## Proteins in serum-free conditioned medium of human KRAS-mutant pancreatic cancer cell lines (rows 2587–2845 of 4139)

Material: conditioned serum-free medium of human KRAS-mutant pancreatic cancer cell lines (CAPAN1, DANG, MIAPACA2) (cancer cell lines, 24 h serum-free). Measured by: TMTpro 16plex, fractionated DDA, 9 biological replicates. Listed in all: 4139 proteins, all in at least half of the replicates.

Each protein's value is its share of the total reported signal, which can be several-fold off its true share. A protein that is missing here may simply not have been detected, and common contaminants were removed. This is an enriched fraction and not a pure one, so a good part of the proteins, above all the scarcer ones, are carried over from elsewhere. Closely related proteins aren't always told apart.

Plasma membrane calcium-transporting ATPase 4 (ATP2B4): 51 ppm, annotated in: cell membrane and cell projection; Serine/threonine-protein kinase PAK 1 (PAK1): 51 ppm, annotated in: cytoplasm and cell junction; Cysteine and glycine-rich protein 2 (CSRP2): 51 ppm, annotated in: nucleus; Rho guanine nucleotide exchange factor 2 (ARHGEF2): 51 ppm, annotated in: cytoplasm and cytoskeleton; Fragile X messenger ribonucleoprotein 1 (FMR1): 50 ppm, annotated in: cytoplasm and cytoplasmic ribonucleoprotein granule; Pachytene checkpoint protein 2 homolog (TRIP13): 50 ppm; ADP-ribosylation factor 5 (ARF5): 50 ppm, annotated in: Golgi and cytoplasm; Large ribosomal subunit protein uL24 (RPL26): 50 ppm, annotated in: cytoplasm; Low-density lipoprotein receptor-related protein 11 (LRP11): 50 ppm, annotated in: membrane.
Ribulose-phosphate 3-epimerase (RPE): 50 ppm; TATA element modulatory factor (TMF1): 50 ppm, annotated in: cytoplasm and nucleus; Nucleoporin NUP35 (NUP35): 50 ppm, annotated in: nucleus and nuclear pore complex; Galactosylgalactosylxylosylprotein 3-beta-glucuronosyltransferase 3 (B3GAT3): 50 ppm, annotated in: Golgi; Ethanolamine-phosphate cytidylyltransferase (PCYT2): 50 ppm; M-phase phosphoprotein 6 (MPHOSPH6): 50 ppm, annotated in: nucleus and nucleolus; Mucin-1 (MUC1): 50 ppm, annotated in: apical cell membrane and secreted; Alpha-ketoglutarate dehydrogenase component 4 (KGD4): 50 ppm, annotated in: mitochondrion; Translation initiation factor eIF2B subunit epsilon (EIF2B5): 50 ppm, annotated in: cytoplasm and cytosol.
Mitochondrial proton/calcium exchanger protein (LETM1): 50 ppm, annotated in: mitochondrion; SCY1-like protein 2 (SCYL2): 50 ppm, annotated in: cytoplasmic vesicle and clathrin-coated vesicle; Unconventional myosin-Ie (MYO1E): 50 ppm, annotated in: cytoplasm and cytoskeleton; Ras-related protein Rap-1b (RAP1B): 50 ppm, annotated in: cell membrane and cytoplasm; Rac GTPase-activating protein 1 (RACGAP1): 49 ppm, annotated in: nucleus and cytoplasm; Histone H1.10 (H1-10): 49 ppm, annotated in: nucleus and chromosome; Microtubule-associated protein 2 (MAP2): 49 ppm, annotated in: cytoplasm and cytoskeleton; Cysteine-rich protein 1 (CRIP1): 49 ppm; General transcription factor 3C polypeptide 4 (GTF3C4): 49 ppm, annotated in: nucleus.
Peptidyl-prolyl cis-trans isomerase FKBP14 (FKBP14): 49 ppm, annotated in: endoplasmic reticulum; tRNA (guanine(26)-N(2))-dimethyltransferase (TRMT1): 49 ppm, annotated in: mitochondrion and nucleus; Rabankyrin-5 (ANKFY1): 49 ppm, annotated in: cytoplasm and endosome membrane; Transcription initiation factor IIA subunit 2 (GTF2A2): 49 ppm, annotated in: nucleus; Galactokinase (GALK1): 49 ppm; NADH dehydrogenase [ubiquinone] iron-sulfur protein 6, mitochondrial (NDUFS6): 49 ppm, annotated in: mitochondrion; E3 ubiquitin-protein ligase CHIP (STUB1): 49 ppm, annotated in: cytoplasm and nucleus; Protein CASC3 (CASC3): 49 ppm, annotated in: cytoplasm and perinuclear region; Protein LLP homolog (LLPH): 49 ppm, annotated in: nucleus and nucleolus.
Biogenesis of lysosome-related organelles complex 1 subunit 2 (BLOC1S2): 49 ppm, annotated in: cytoplasm and cytoskeleton; Aldehyde dehydrogenase, dimeric NADP-preferring (ALDH3A1): 49 ppm, annotated in: cytoplasm; Flotillin-1 (FLOT1): 49 ppm, annotated in: cell membrane and endosome; Ribokinase (RBKS): 48 ppm, annotated in: cytoplasm and nucleus; ATP synthase F(1) complex subunit delta, mitochondrial (ATP5F1D): 48 ppm, annotated in: mitochondrion; Hepatocyte growth factor activator serine protease (HGFAC): 48 ppm, annotated in: secreted; Nuclear pore glycoprotein p62 (NUP62): 48 ppm, annotated in: nucleus and nuclear pore complex; SURP and G-patch domain-containing protein 1 (SUGP1): 48 ppm, annotated in: nucleus; Beta-actin-like protein 2 (ACTBL2): 48 ppm, annotated in: cytoplasm and cytoskeleton.
Cilia- and flagella-associated protein 20 (CFAP20): 48 ppm, annotated in: nucleus and cytoplasm; N(4)-(beta-N-acetylglucosaminyl)-L-asparaginase (AGA): 48 ppm, annotated in: lysosome; RNA-binding protein 27 (RBM27): 48 ppm, annotated in: cytoplasm and nucleus; 60S ribosomal export protein NMD3 (NMD3): 48 ppm, annotated in: cytoplasm and nucleus; (Bos taurus) similar to Complement C4-A precursor (ENSEMBL:ENSBTAP00000007350): 48 ppm; Ataxin-2 (ATXN2): 48 ppm, annotated in: cytoplasm; Regulator of nonsense transcripts 2 (UPF2): 48 ppm, annotated in: cytoplasm and perinuclear region; Tensin-3 (TNS3): 48 ppm, annotated in: cell junction and focal adhesion; Semaphorin-3B (SEMA3B): 48 ppm, annotated in: secreted and endoplasmic reticulum.
Origin recognition complex subunit 2 (ORC2): 48 ppm, annotated in: nucleus; Peflin (PEF1): 48 ppm, annotated in: cytoplasm and endoplasmic reticulum; Vacuolar protein-sorting-associated protein 25 (VPS25): 48 ppm, annotated in: cytoplasm and endosome membrane; Serine protease HTRA2, mitochondrial (HTRA2): 48 ppm, annotated in: mitochondrion and endoplasmic reticulum; FH1/FH2 domain-containing protein 1 (FHOD1): 48 ppm, annotated in: cytoplasm and cytoskeleton; Platelet-derived growth factor subunit B (PDGFB): 48 ppm, annotated in: secreted; Ran-binding protein 6 (RANBP6): 48 ppm, annotated in: cytoplasm and nucleus; Sorting nexin-27 (SNX27): 48 ppm, annotated in: early endosome membrane and cytoplasm; Protein HTATIP2 (HTATIP2): 48 ppm, annotated in: cytoplasm.
Envoplakin (EVPL): 48 ppm, annotated in: cell junction and desmosome; U8 snoRNA-decapping enzyme (NUDT16): 48 ppm, annotated in: nucleus and nucleoplasm; Beta-1,4-galactosyltransferase 3 (B4GALT3): 47 ppm, annotated in: Golgi; Hydroxyacylglutathione hydrolase, mitochondrial (HAGH): 47 ppm, annotated in: mitochondrion and cytoplasm; Transforming protein RhoA (RHOA): 47 ppm, annotated in: cell membrane and cytoplasm; 5'(3')-deoxyribonucleotidase, cytosolic type (NT5C): 47 ppm, annotated in: cytoplasm; OCIA domain-containing protein 1 (OCIAD1): 47 ppm, annotated in: endosome; Splicing factor 3B subunit 5 (SF3B5): 47 ppm, annotated in: nucleus; Nuclear receptor 2C2-associated protein (NR2C2AP): 47 ppm, annotated in: nucleus.
Tubulin gamma-1 chain (TUBG1): 47 ppm, annotated in: cytoplasm and cytoskeleton; Succinate--CoA ligase [ADP/GDP-forming] subunit alpha, mitochondrial (SUCLG1): 47 ppm, annotated in: mitochondrion; Methyl-CpG-binding domain protein 3 (MBD3): 47 ppm, annotated in: nucleus and chromosome; Serine/threonine-protein phosphatase 4 regulatory subunit 1 (PPP4R1): 47 ppm; Diphosphoinositol polyphosphate phosphohydrolase 1 (NUDT3): 47 ppm, annotated in: cytoplasm and nucleus; Pyruvate dehydrogenase E1 component subunit beta, mitochondrial (PDHB): 47 ppm, annotated in: mitochondrion; Mitochondrial import inner membrane translocase subunit TIM50 (TIMM50): 47 ppm, annotated in: mitochondrion and nucleus; Galectin-8 (LGALS8): 47 ppm, annotated in: cytoplasmic vesicle and cytoplasm; EH domain-binding protein 1-like protein 1 (EHBP1L1): 47 ppm, annotated in: endosome.
Pumilio homolog 3 (PUM3): 47 ppm, annotated in: nucleus and nucleolus; Zinc finger CCCH domain-containing protein 13 (ZC3H13): 47 ppm, annotated in: nucleus and nucleoplasm; Copine-8 (CPNE8): 47 ppm; Ubiquitin-conjugating enzyme E2 D3 (UBE2D3): 47 ppm, annotated in: cell membrane and endosome membrane; Nitric oxide synthase-interacting protein (NOSIP): 47 ppm, annotated in: cytoplasm and nucleus; Complement factor I (CFI): 47 ppm, annotated in: secreted and extracellular space; Ubiquitin-conjugating enzyme E2 E1 (UBE2E1): 46 ppm, annotated in: nucleus; Tubulin alpha-1A chain (TUBA1A): 46 ppm, annotated in: cytoplasm and cytoskeleton; Secreted frizzled-related protein 1 (SFRP1): 46 ppm, annotated in: secreted.
(Bos taurus) similar to C4b-binding protein alpha chain (ENSEMBL:ENSBTAP00000034412): 46 ppm; RNA-binding protein 15 (RBM15): 46 ppm, annotated in: nucleus and nucleoplasm; MICAL-like protein 1 (MICALL1): 46 ppm, annotated in: recycling endosome membrane and late endosome membrane; Geranylgeranyl transferase type-2 subunit beta (RABGGTB): 46 ppm; Filamin-binding LIM protein 1 (FBLIM1): 46 ppm, annotated in: cell junction and focal adhesion; Cell division cycle protein 27 homolog (CDC27): 46 ppm, annotated in: nucleus and cytoplasm; Disks large-associated protein 4 (DLGAP4): 46 ppm, annotated in: membrane; Intraflagellar transport protein 25 homolog (IFT25): 46 ppm, annotated in: cell projection and cilium; Tubulin beta-3 chain (TUBB3): 46 ppm, annotated in: cytoplasm and cytoskeleton.
Ubiquitin carboxyl-terminal hydrolase 8 (USP8): 46 ppm, annotated in: cytoplasm and nucleus; Latexin (LXN): 46 ppm, annotated in: cytoplasm; Vacuolar protein sorting-associated protein 37B (VPS37B): 46 ppm, annotated in: late endosome membrane; Negative elongation factor A (NELFA): 46 ppm, annotated in: nucleus; Interferon regulatory factor 3 (IRF3): 46 ppm, annotated in: cytoplasm and nucleus; BRISC complex subunit Abraxas 2 (ABRAXAS2): 46 ppm, annotated in: cytoplasm and nucleus; Centromere/kinetochore protein zw10 homolog (ZW10): 45 ppm, annotated in: cytoplasm and endoplasmic reticulum; Alcohol dehydrogenase 1C (ADH1C): 45 ppm, annotated in: cytoplasm; HEAT repeat-containing protein 3 (HEATR3): 45 ppm.
3'-5' exoribonuclease 1 (ERI1): 45 ppm, annotated in: cytoplasm and nucleus; Proteasome assembly chaperone 3 (PSMG3): 45 ppm; Mitogen-activated protein kinase 3 (MAPK3): 45 ppm, annotated in: cytoplasm and nucleus; Protein phosphatase 1 regulatory subunit 14B (PPP1R14B): 45 ppm, annotated in: cytoplasm; YTH domain-containing family protein 2 (YTHDF2): 45 ppm, annotated in: cytoplasm and cytosol; Ubiquilin-2 (UBQLN2): 45 ppm, annotated in: cytoplasm and nucleus; DENN domain-containing protein 10 (DENND10): 45 ppm, annotated in: late endosome; Zinc finger protein ubi-d4 (DPF2): 45 ppm, annotated in: nucleus and cytoplasm; Regulator of G-protein signaling 10 (RGS10): 45 ppm, annotated in: cytoplasm and cytosol.
Serine/threonine-protein kinase PAK 4 (PAK4): 45 ppm, annotated in: cytoplasm; Nucleolar protein 10 (NOL10): 45 ppm, annotated in: nucleus and nucleolus; SRA stem-loop-interacting RNA-binding protein, mitochondrial (SLIRP): 45 ppm, annotated in: mitochondrion and nucleus; Dual specificity protein phosphatase 23 (DUSP23): 45 ppm, annotated in: cytoplasm and cytosol; Proteasome assembly chaperone 1 (PSMG1): 45 ppm, annotated in: cytoplasm and endoplasmic reticulum; Serine protease inhibitor Kazal-type 4 (SPINK4): 45 ppm, annotated in: secreted; NADH dehydrogenase [ubiquinone] 1 alpha subcomplex assembly factor 2 (NDUFAF2): 45 ppm, annotated in: mitochondrion; Matrix Gla protein (MGP): 45 ppm, annotated in: secreted; Cystatin-SA (CST2): 45 ppm, annotated in: secreted.
Large ribosomal subunit protein eL42 (RPL36A): 45 ppm, annotated in: cytoplasm; Protein numb homolog (NUMB): 45 ppm, annotated in: cell membrane and endosome membrane; Histone H2AX (H2AX): 45 ppm, annotated in: nucleus and chromosome; Proline-, glutamic acid- and leucine-rich protein 1 (PELP1): 45 ppm, annotated in: nucleus and nucleolus; Large ribosomal subunit protein mL49 (MRPL49): 44 ppm, annotated in: mitochondrion; Rho guanine nucleotide exchange factor 1 (ARHGEF1): 44 ppm, annotated in: cytoplasm and membrane; Complement C1q tumor necrosis factor-related protein 6 (C1QTNF6): 44 ppm, annotated in: secreted; Adaptin ear-binding coat-associated protein 2 (NECAP2): 44 ppm, annotated in: cytoplasmic vesicle and clathrin-coated vesicle membrane; RNA-binding protein 33 (RBM33): 44 ppm, annotated in: nucleus and cytoplasm.
ATP-dependent RNA helicase DDX19A (DDX19A): 44 ppm, annotated in: cytoplasm and nucleus; Cordon-bleu protein-like 1 (COBLL1): 44 ppm; PDZ and LIM domain protein 2 (PDLIM2): 44 ppm, annotated in: cytoplasm and nucleus; Deoxynucleoside triphosphate triphosphohydrolase SAMHD1 (SAMHD1): 44 ppm, annotated in: nucleus and chromosome; COP9 signalosome complex subunit 7b (COPS7B): 44 ppm, annotated in: cytoplasm and nucleus; Large ribosomal subunit protein mL64 (GADD45GIP1): 44 ppm, annotated in: mitochondrion and nucleus; 4-hydroxyphenylpyruvate dioxygenase-like protein (HPDL): 44 ppm, annotated in: mitochondrion; ATPase WRNIP1 (WRNIP1): 44 ppm, annotated in: nucleus and cytoplasm; Activity-dependent neuroprotector homeobox protein (ADNP): 44 ppm, annotated in: nucleus and chromosome.
Intraflagellar transport protein 27 homolog (IFT27): 44 ppm, annotated in: cell projection and cilium; Acyl-coenzyme A diphosphatase NUDT19 (NUDT19): 44 ppm, annotated in: peroxisome; Sodium/potassium-transporting ATPase subunit beta-1 (ATP1B1): 44 ppm, annotated in: cell membrane and apical cell membrane; Follistatin-related protein 3 (FSTL3): 44 ppm, annotated in: secreted and nucleus; Deoxyhypusine synthase (DHPS): 44 ppm; Intracellular hyaluronan-binding protein 4 (HABP4): 44 ppm, annotated in: nucleus and cytoplasm; Cell division cycle-associated protein 3 (CDCA3): 44 ppm, annotated in: cytoplasm and cytosol; Ribosomal RNA processing protein 1 homolog A (RRP1): 44 ppm, annotated in: nucleus and nucleolus; Testis-specific Y-encoded-like protein 1 (TSPYL1): 44 ppm, annotated in: nucleus and nucleolus.
Kinetochore protein Spc24 (SPC24): 44 ppm, annotated in: nucleus and chromosome; LanC-like protein 2 (LANCL2): 44 ppm, annotated in: nucleus and cytoplasm; Transmembrane protein 106B (TMEM106B): 44 ppm, annotated in: late endosome membrane and lysosome; tRNA (guanine-N(7)-)-methyltransferase non-catalytic subunit WDR4 (WDR4): 44 ppm, annotated in: nucleus and chromosome; Protein phosphatase 1A (PPM1A): 44 ppm, annotated in: nucleus and cytoplasm; Uridine-cytidine kinase 2 (UCK2): 44 ppm; Insulin-like growth factor-binding protein-like 1 (IGFBPL1): 44 ppm, annotated in: secreted; Exosome complex component RRP41 (EXOSC4): 44 ppm, annotated in: cytoplasm and nucleus; Matrix remodeling-associated protein 8 (MXRA8): 44 ppm, annotated in: cell membrane and cell junction.
Nuclear cap-binding protein subunit 3 (NCBP3): 43 ppm, annotated in: nucleus and cytoplasm; Golgi-resident adenosine 3',5'-bisphosphate 3'-phosphatase (BPNT2): 43 ppm, annotated in: Golgi; Cystatin-S (CST4): 43 ppm, annotated in: secreted; Hepatoma-derived growth factor-related protein 3 (HDGFL3): 43 ppm, annotated in: nucleus; Atlastin-3 (ATL3): 43 ppm, annotated in: endoplasmic reticulum; E3 ubiquitin-protein ligase RNF213 (RNF213): 43 ppm, annotated in: cytoplasm and cytosol; SH3 and PX domain-containing protein 2B (SH3PXD2B): 43 ppm, annotated in: cytoplasm and cell projection; Intron Large complex component GCFC2 (GCFC2): 43 ppm, annotated in: nucleus and nucleoplasm; Guanine nucleotide-binding protein G(I)/G(S)/G(T) subunit beta-1 (GNB1): 43 ppm.
Putative E3 ubiquitin-protein ligase UBR7 (UBR7): 43 ppm; Ras GTPase-activating protein 1 (RASA1): 43 ppm, annotated in: cytoplasm; Protein PALS2 (PALS2): 43 ppm, annotated in: membrane; Importin-11 (IPO11): 43 ppm, annotated in: cytoplasm and nucleus; Phosphoribosyltransferase domain-containing protein 1 (PRTFDC1): 43 ppm; Phosphoglycerate kinase 2 (PGK2): 43 ppm, annotated in: cytoplasm; Endosialin (CD248): 43 ppm, annotated in: membrane; Phosphorylated adapter RNA export protein (PHAX): 42 ppm, annotated in: nucleus and nucleoplasm; Transforming acidic coiled-coil-containing protein 1 (TACC1): 42 ppm, annotated in: cytoplasm and nucleus.
Protein pelota homolog (PELO): 42 ppm, annotated in: cytoplasm; Aldehyde dehydrogenase, mitochondrial (ALDH2): 42 ppm, annotated in: mitochondrion; Interleukin-1 receptor-like 1 (IL1RL1): 42 ppm, annotated in: cell membrane and secreted; Rab3 GTPase-activating protein catalytic subunit (RAB3GAP1): 42 ppm, annotated in: cytoplasm and endoplasmic reticulum; Cyclin-dependent kinase 13 (CDK13): 42 ppm, annotated in: nucleus; Adhesion G protein-coupled receptor E5 (ADGRE5): 42 ppm, annotated in: cell membrane and secreted; Dihydrolipoyllysine-residue acetyltransferase component of pyruvate dehydrogenase complex, mitochondrial (DLAT): 42 ppm, annotated in: mitochondrion; ADP-ribosylation factor-like protein 2 (ARL2): 42 ppm, annotated in: mitochondrion and cytoplasm; 5'-AMP-activated protein kinase catalytic subunit alpha-1 (PRKAA1): 42 ppm, annotated in: cytoplasm and nucleus.
Axin interactor, dorsalization-associated protein (AIDA): 42 ppm; Serine/threonine-protein phosphatase PGAM5, mitochondrial (PGAM5): 42 ppm, annotated in: mitochondrion; Frataxin, mitochondrial (FXN): 42 ppm, annotated in: mitochondrion and cytoplasm; Malectin (MLEC): 42 ppm, annotated in: endoplasmic reticulum; Guanine nucleotide-binding protein-like 3 (GNL3): 42 ppm, annotated in: nucleus and nucleolus; Angiogenin (ANG): 42 ppm, annotated in: secreted and nucleus; Tubulin beta-8 chain (TUBB8): 42 ppm, annotated in: cytoplasm and cytoskeleton; Occludin (OCLN): 42 ppm, annotated in: cell membrane and cell junction; Bifunctional arginine demethylase and lysyl-hydroxylase JMJD6 (JMJD6): 42 ppm, annotated in: nucleus and nucleoplasm.
Syntaxin-binding protein 2 (STXBP2): 42 ppm; Nucleolar protein 11 (NOL11): 42 ppm, annotated in: nucleus and nucleolus; Utrophin (UTRN): 42 ppm, annotated in: postsynaptic cell membrane and cytoplasm; Transcription factor JunD (JUND): 41 ppm, annotated in: nucleus; Pumilio homolog 1 (PUM1): 41 ppm, annotated in: cytoplasm and p-body; Cyclic GMP-AMP phosphodiesterase SMPDL3A (SMPDL3A): 41 ppm, annotated in: secreted; Guanylate-binding protein 1 (GBP1): 41 ppm, annotated in: cytoplasmic vesicle membrane and Golgi; Ectonucleoside triphosphate diphosphohydrolase 6 (ENTPD6): 41 ppm, annotated in: Golgi and secreted; Rho GTPase-activating protein 17 (ARHGAP17): 41 ppm, annotated in: membrane and cytoplasm.
Lysophospholipase-like protein 1 (LYPLAL1): 41 ppm, annotated in: cytoplasm and cytosol; Ubiquitin-conjugating enzyme E2 T (UBE2T): 41 ppm, annotated in: nucleus; AP2-associated protein kinase 1 (AAK1): 41 ppm, annotated in: cell membrane and membrane; Leucine-rich repeat-containing protein 40 (LRRC40): 41 ppm; A-kinase anchor protein 8 (AKAP8): 41 ppm, annotated in: nucleus and nucleolus; Frizzled-6 (FZD6): 41 ppm, annotated in: membrane and cell membrane; Something about silencing protein 10 (UTP3): 41 ppm, annotated in: nucleus and nucleolus; DDB1- and CUL4-associated factor 1 (DCAF1): 41 ppm, annotated in: cytoplasm and nucleus; Msx2-interacting protein (SPEN): 41 ppm, annotated in: nucleus.
Protein S100-A14 (S100A14): 41 ppm, annotated in: cytoplasm; Bifunctional coenzyme A synthase (COASY): 41 ppm, annotated in: cytoplasm and mitochondrion; E3 UFM1-protein ligase 1 (UFL1): 41 ppm, annotated in: endoplasmic reticulum and cytoplasm; Filamin-A (FLNA): 41 ppm, annotated in: cytoplasm and cell cortex; Active breakpoint cluster region-related protein (ABR): 40 ppm, annotated in: cell projection and dendritic spine; Serine/threonine-protein phosphatase 2A 56 kDa regulatory subunit epsilon isoform (PPP2R5E): 40 ppm, annotated in: cytoplasm; E3 ubiquitin-protein ligase RNF181 (RNF181): 40 ppm; Conserved oligomeric Golgi complex subunit 6 (COG6): 40 ppm, annotated in: Golgi; Endothelin-converting enzyme 1 (ECE1): 40 ppm, annotated in: cell membrane.
Meteorin-like protein (METRNL): 40 ppm, annotated in: secreted; Guanine nucleotide exchange factor MSS4 (RABIF): 40 ppm; Ashwin (C2orf49): 40 ppm, annotated in: nucleus; Polyadenylate-binding protein-interacting protein 2 (PAIP2): 40 ppm, annotated in: cytoplasm; Nuclear receptor coactivator 5 (NCOA5): 40 ppm, annotated in: nucleus; Oxysterol-binding protein-related protein 8 (OSBPL8): 40 ppm, annotated in: endoplasmic reticulum and nucleus; Transcriptional repressor p66-beta (GATAD2B): 40 ppm, annotated in: nucleus and chromosome; Protein IWS1 homolog (IWS1): 40 ppm, annotated in: nucleus; G protein-regulated inducer of neurite outgrowth 1 (GPRIN1): 40 ppm, annotated in: cell membrane and cell projection.
Rab GTPase-binding effector protein 1 (RABEP1): 40 ppm, annotated in: cytoplasm and early endosome; Serine/threonine-protein phosphatase 2A catalytic subunit beta isoform (PPP2CB): 40 ppm, annotated in: cytoplasm and nucleus; Vacuolar fusion protein CCZ1 homolog B (CCZ1B): 40 ppm, annotated in: lysosome; Annexin A8-like protein 1 (ANXA8L1): 40 ppm; NF-kappa-B essential modulator (IKBKG): 40 ppm, annotated in: cytoplasm and nucleus; C-C motif chemokine 5 (CCL5): 40 ppm, annotated in: secreted; Transcription elongation factor SPT4 (SUPT4H1): 40 ppm, annotated in: nucleus; Solute carrier family 2, facilitated glucose transporter member 1 (SLC2A1): 40 ppm, annotated in: cell membrane and melanosome; Golgi to ER traffic protein 4 homolog (GET4): 40 ppm, annotated in: cytoplasm and cytosol.
Retinoic acid-induced protein 3 (GPRC5A): 40 ppm, annotated in: cell membrane and cytoplasmic vesicle membrane; AP-3 complex subunit sigma-1 (AP3S1): 40 ppm, annotated in: Golgi and cytoplasmic vesicle membrane; Pleiotrophin (PTN): 39 ppm, annotated in: secreted; Negative elongation factor C/D (NELFCD): 39 ppm, annotated in: nucleus; Proteasome assembly chaperone 2 (PSMG2): 39 ppm, annotated in: nucleus; Dedicator of cytokinesis protein 11 (DOCK11): 39 ppm; SWI/SNF-related matrix-associated actin-dependent regulator of chromatin subfamily A member 1 (SMARCA1): 39 ppm, annotated in: nucleus and chromosome; COMM domain-containing protein 8 (COMMD8): 39 ppm, annotated in: cytoplasm and nucleus; Furin (FURIN): 39 ppm, annotated in: Golgi and cell membrane.
Nucleolar protein 3 (NOL3): 39 ppm, annotated in: nucleus and nucleolus; Ubiquitin-conjugating enzyme E2 D2 (UBE2D2): 39 ppm; Coagulation factor X (F10): 39 ppm, annotated in: secreted; Exosome complex component CSL4 (EXOSC1): 39 ppm, annotated in: nucleus and nucleolus; NF-kappa-B-repressing factor (NKRF): 39 ppm, annotated in: nucleus and nucleolus; Dihydrofolate reductase (DHFR): 39 ppm, annotated in: mitochondrion and cytoplasm; 5-oxoprolinase (OPLAH): 39 ppm, annotated in: cytoplasm and cytosol.